Mus musculus Rab4a, Ras-related protein Rab-4A

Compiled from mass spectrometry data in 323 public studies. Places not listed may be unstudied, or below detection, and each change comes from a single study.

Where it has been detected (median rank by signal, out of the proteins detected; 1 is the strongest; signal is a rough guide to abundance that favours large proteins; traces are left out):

- prostate  #200 of 3100 (2 studies, 170 to 240)
- MIN6 cells  #490 of 8300 (1 study)
- germinal vesicle oocytes  #430 of 3800 (2 studies, 330 to 530)
- metaphase II oocytes  #330 of 1600 (1 study)
- medial forebrain bundle  #380 of 1500 (1 study)
- full-grown oocytes  #570 of 3200 (2 studies, 300 to 830)
- 2-cell embryo  #430 of 1800 (2 studies, 260 to 610)
- mini-oocytes  #820 of 6000 (1 study)
- ventral mesencephalon  #410 of 1500 (1 study)
- cancer-associated fibroblasts  #820 of 5500 (1 study)
- caudate putamen  #440 of 1500 (1 study)
- 1-cell embryo  #520 of 2000 (2 studies, 300 to 740)
- midbrain  #870 of 5100 (1 study)
- 8-cell embryo  #540 of 1900 (4 studies, 350 to 3300)
- 4-cell embryo  #640 of 2000 (3 studies, 250 to 2900)
- anterior presomitic mesoderm  #1400 of 7800 (1 study)
- morula  #760 of 2400 (4 studies, 490 to 3300)
- oocytes  #820 of 2800 (6 studies, 260 to 3400)
- somites  #1400 of 7800 (1 study)
- thalamus  #1200 of 5200 (2 studies, 350 to 2000)
- posterior presomitic mesoderm  #1500 of 7800 (1 study)
- neocortex  #1200 of 5100 (1 study)
- MII oocytes  #1200 of 5200 (3 studies, 440 to 3100)
- primary neurons  #1700 of 9200 (1 study)
- mixed forebrain culture  #1000 of 3300 (1 study)
- nucleus accumbens  #1100 of 3400 (2 studies, 400 to 1700)
- cerebellum  #1600 of 6000 (7 studies, 880 to 2300)
- corpus callosum  #1500 of 5100 (2 studies, 530 to 2400)
- oocytes and preimplantation embryos  #1100 of 2600 (1 study)
- right ventricle  #1500 of 4900 (1 study)
- embryo  #1600 of 5400 (2 studies, 1000 to 2100)
- spinal cord  #1700 of 5300 (2 studies, 680 to 2700)
- small intestine epithelium  #1600 of 4900 (1 study)
- hippocampal neurons  #2000 of 7300 (2 studies, 1900 to 2100)
- brainstem  #1700 of 5000 (2 studies)
- gonadal white adipocytes  #2100 of 7600 (1 study)
- hypothalamus  #2000 of 6300 (5 studies, 1300 to 2400)
- blood basophils  #1600 of 3700 (1 study)
- Hepa 1-6 cells  #2100 of 6100 (2 studies, 1900 to 2300)
- glomerulus  #2100 of 6100 (3 studies, 1800 to 3600)
- brain  #2100 of 5800 (32 studies, middle half 1800 to 2500)
- cerebrospinal fluid  #1300 of 2100 (2 studies, 1200 to 1300)
- late 2-cell embryo  #2000 of 5200 (2 studies, 1100 to 3000)
- submandibular gland  #1800 of 3900 (1 study)
- sublingual gland  #1900 of 3900 (1 study)
- cerebral cortex  #2300 of 5800 (10 studies, middle half 1100 to 2500)
- kidney glomerulus  #2800 of 8800 (1 study)
- Paneth cells (Mus musculus with Salmonella enterica)  #2000 of 4600 (1 study)
- cortical neurons  #2200 of 5200 (8 studies, middle half 1800 to 3000)
- hippocampus  #2100 of 4900 (30 studies, middle half 1500 to 2500)
- gastruloids  #2200 of 5000 (1 study)
- late 1-cell embryo  #2300 of 5200 (2 studies, 1300 to 3200)
- prefrontal cortex  #2500 of 6200 (3 studies, 2300 to 3800)
- cortex  #2300 of 5400 (2 studies, 2300 to 2400)
- ileum  #2500 of 6100 (1 study)
- neural retina  #2600 of 6200 (2 studies, 2300 to 2900)
- cortical cultures  #2100 of 4200 (1 study)
- retina  #2500 of 5900 (6 studies, 910 to 3400)
- lung adenocarcinoma cells  #2400 of 5500 (1 study)
- Paneth cells  #2200 of 4600 (1 study)
- cortico-hippocampal neurons  #2100 of 3800 (1 study)
- cortical cultures (Mus musculus with Human alphaherpesvirus 1)  #2100 of 4100 (1 study)
- forebrain excitatory neurons  #2300 of 4700 (1 study)
- tenocytes  #2700 of 6200 (1 study)
- proximal colon  #2600 of 5900 (1 study)
- hepatocytes  #2900 of 7100 (2 studies, 2500 to 3300)
- cardiac outflow tract  #2800 of 6200 (1 study)
- striatum  #2600 of 5700 (7 studies, 890 to 3200)
- frontal cortex  #2600 of 5400 (2 studies, 2300 to 2900)
- intestine  #3100 of 7600 (3 studies, 3000 to 5000)
- pancreas  #3100 of 7400 (2 studies, 3100 to 3200)
- Neuro-2a cells  #3100 of 7200 (2 studies, 2800 to 3300)
- cultured hippocampal neurons  #2400 of 4400 (1 study)
- left ventricle  #2600 of 5200 (2 studies, 1400 to 3900)
- kidney tubules  #2900 of 6100 (2 studies, 2500 to 3200)
- pancreatic islets  #3100 of 7200 (4 studies, 1100 to 3600)
- embryonic stem cells  #2700 of 5100 (22 studies, middle half 2400 to 3100)
- pluripotent stem cells  #3100 of 7000 (1 study)
- thoracic aorta  #3400 of 7900 (1 study)
- head  #2900 of 5800 (1 study)
- large intestine  #3300 of 7300 (1 study)
- distal colon  #3000 of 6000 (1 study)
- liver  #2900 of 5400 (52 studies, middle half 2500 to 3300)
- soleus muscle  #2700 of 4800 (1 study)
- glomeruli  #3900 of 9700 (1 study)
- ML-1 cells  #3300 of 7000 (1 study)
- mast cells  #3200 of 6600 (1 study)
- intestinal epithelial cells  #3400 of 7300 (1 study)
- cortical GFP-negative cells  #2500 of 3900 (2 studies, 1900 to 3200)
- muscle  #2400 of 3500 (1 study)
- kidney  #3200 of 6300 (12 studies, middle half 2400 to 3800)
- blastocyst  #2700 of 4200 (3 studies, 1200 to 2800)
- testis  #3700 of 7800 (4 studies, 2500 to 6500)
- MEF cells  #3000 of 5100 (1 study)
- heart  #3000 of 4900 (8 studies, middle half 2100 to 3200)
- bEnd.3 cells  #3100 of 5300 (2 studies, 2700 to 3500)
- spleen  #3900 of 8100 (5 studies, 1700 to 5400)
- hematopoietic progenitor cells  #3500 of 6600 (1 study)
- cortical neurons (Mus musculus with West Nile virus)  #3000 of 4800 (1 study)
- dentate gyrus  #3000 of 4700 (1 study)
- colon epithelium (Mus musculus with Citrobacter rodentium)  #3500 of 6300 (1 study)
- C2C12 myotubes  #3200 of 5300 (2 studies, 2200 to 4200)
- embryonic fibroblasts  #3700 of 6900 (11 studies, middle half 3200 to 4400)
- gonadal adipose tissue  #3600 of 6400 (1 study)
- mIMCD3 cells  #3300 of 5500 (1 study)
- adipose tissue  #3700 of 6500 (1 study)
- nucleus pulposus  #3000 of 4300 (1 study)
- lung  #3800 of 7000 (3 studies, 3300 to 5600)
- colon  #4000 of 7500 (5 studies, 1400 to 5900)
- small intestine  #3600 of 6000 (2 studies, 2500 to 4800)
- astrocytes  #3900 of 6800 (2 studies, 3100 to 4700)
- microglia  #3700 of 6000 (5 studies, 260 to 4500)
- spinal cord stem cell cultures  #4300 of 7700 (1 study)
- podocytes  #4300 of 7400 (1 study)
- cortical astrocytes  #4000 of 6500 (1 study)
- embryo head  #4300 of 7400 (1 study)
- subcutaneous white adipose tissue  #3900 of 6100 (1 study)
- Th2 cells  #4300 of 7100 (1 study)
- BV-2 cells  #4600 of 8100 (1 study)
- CD8+ T cells  #4200 of 6800 (2 studies, 4100 to 4300)
- B16 cells  #3800 of 5600 (1 study)
- colon epithelial cells  #4300 of 6800 (3 studies, 2800 to 5200)
- brain endothelial cells  #4200 of 6400 (2 studies, 3500 to 4900)
- stomach  #4600 of 7700 (3 studies, 3400 to 5100)
- NSC-34 cells  #4200 of 6300 (1 study)
- fibroblasts  #4700 of 7900 (1 study)
- diaphragm  #4200 of 6100 (1 study)
- forebrain  #4700 of 7600 (1 study)
- peritoneal macrophages  #4500 of 6800 (1 study)
- hepatoma cells  #5100 of 8600 (1 study)
- blood progenitor cells  #5100 of 8300 (1 study)
- thymus  #5200 of 7900 (2 studies, 4900 to 5400)
- CD4+ T cells  #4900 of 7100 (1 study)

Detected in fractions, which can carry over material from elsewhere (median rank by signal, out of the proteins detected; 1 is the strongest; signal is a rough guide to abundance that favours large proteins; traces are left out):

- inferior colliculus, synaptosome-enriched P2 fraction  #470 of 4700 (1 study)
- neocortex, 80S ribosomes  #350 of 2200 (1 study)
- hippocampus, synaptic membranes  #590 of 2900 (1 study)
- cerebellum, synaptic membranes  #610 of 3000 (1 study)
- brain and spinal cord, myelin  #780 of 4400 (1 study)
- mesothelial cells, membranes  #940 of 6000 (1 study)
- gonadal white adipocytes, culture medium  #1000 of 6900 (1 study)
- cortical neuron neurites, neurites  #910 of 4500 (1 study)
- prefrontal cortex, synaptic membranes  #780 of 3100 (1 study)
- small intestinal epithelial cells, membranes  #1100 of 6400 (1 study)
- E0771 LM2 cells, plasma membrane  #990 of 3300 (1 study)
- brain, extracellular vesicles  #1100 of 3700 (1 study)
- brain microvessels, microvascular fragments  #1700 of 9100 (1 study)
- cerebral cortex, synaptoneurosomes  #1700 of 8600 (1 study)
- cortical neuron soma, soma  #1400 of 5800 (1 study)
- cerebral cortex, cytosol  #1900 of 8200 (1 study)
- hippocampus, cytosol  #2000 of 7800 (1 study)
- cerebral cortex, synaptosomes  #2100 of 8100 (1 study)
- bone marrow, membranes  #2200 of 8500 (1 study)
- hippocampus, synaptosomes  #2200 of 8100 (1 study)

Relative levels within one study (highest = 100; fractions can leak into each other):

- brain 100, small intestine 43, large intestine 33, liver 32, down to bone marrow 13
- dorsal root ganglion 100, dorsal spinal cord 84, sciatic nerve 35, paw skin 22

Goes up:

- 2i + LIF medium vs serum + LIF medium, in 46C mouse embryonic stem cells: 1.5-fold (n=2)
- differentiated enterocyte-like state (Wnt inhibition with IWP-2) vs crypt-like state (Wnt stimulation with CHIR99021), in mini-gut organoids grown from mouse Lgr5+ intestinal stem cells in Matrigel: 4.3-fold (n=3)
- differentiated (Wnt inhibition, IWP-2) vs crypt-like (Wnt stimulation, CHIR99021), in mini-gut organoids grown in Matrigel from mouse Lgr5+ intestinal stem cells: 4.4-fold (n=3)
- postnatal day 5 vs day 2, in oocytes isolated from mouse ovaries: 3.5-fold (n=6)
- postnatal day 10 vs day 5, in oocytes isolated from mouse ovaries: 1.6-fold (n=6)
- postnatal day 15 vs day 10, in oocytes isolated from mouse ovaries: 1.8-fold (n=6)
- overfeeding-induced obesity vs ad libitum obesity, in conditioned medium from ex vivo cultured perigonadal adipose tissue of adult male C57BL/6J mice: 3.4-fold (n=5)

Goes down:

- blastocyst vs full-grown oocyte, in blastocysts from C57BL/6J female x PWK/PhJ male mice, cultured in vitro from 8-cell embryos vs full-grown oocytes of C57BL/6J female mice: 14-fold (n=2)
- sorafenib vs DMSO, in C2C12 mouse myotubes: 1.5-fold (n=3)
- wild-type C. rodentium-attached cells (6 dpi) vs uninfected, in EpCAM+ colonic epithelial cells sorted from distal colon of C57BL/6 mice: 1.8-fold (n=3)
- CRM12 C. rodentium-attached cells (6 dpi) vs uninfected, in EpCAM+ colonic epithelial cells sorted from distal colon of C57BL/6 mice: 1.7-fold (n=3)
- epiblast-like cells (48 h differentiation) vs naive embryonic stem cells, both wild type, in epiblast-like cells differentiated for 48 h from mouse J1 embryonic stem cells vs naive mouse J1 embryonic stem cells cultured in 2i/LIF: 2-fold (n=3)
- Lrrc58 siRNA B vs scramble siRNA, in primary hepatocytes isolated from mouse liver, cultured: 1.4-fold (n=5)
- wild-type Citrobacter rodentium infection vs uninfected, in intestinal epithelial cells isolated from the colon of mice: 1.4-fold (n=2)
- osmotic stress (sucrose 450 mosm/L, 24 h) vs control medium, both mock transfected, in mouse embryonic fibroblast (MEF) cells: 1.8-fold (n=5)
- 4F mini-oocytes (day 21) vs in vivo fully grown oocytes, in oocyte-like cells (mini-oocytes) induced in culture from mouse embryonic stem cells vs fully grown oocytes collected from ovaries of mice: 3.6-fold (n=3)
- 8F mini-oocytes (day 21) vs in vivo fully grown oocytes, in oocyte-like cells (mini-oocytes) induced in culture from mouse embryonic stem cells vs fully grown oocytes collected from ovaries of mice: 3.7-fold (n=3)
- 4 weeks vs 1 week of age, in spleen of C57BL/6J mice: 1.7-fold (n=10)
- 8 weeks vs 4 weeks of age, in spleen of C57BL/6J mice: 1.9-fold (n=10)

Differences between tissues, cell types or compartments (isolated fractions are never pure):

- isolated brain endothelial cells vs full brain tissue, in Mus musculus: 2.7-fold lower (n=4)
- liver vs brain, in Mus musculus: 1.4-fold lower (n=2)

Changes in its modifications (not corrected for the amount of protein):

- S204 phosphorylation (P56371): TrkC D240A;D242A knock-in vs wild type, in cortex of 4-6 week-old mice: 2.4-fold lower (n=4)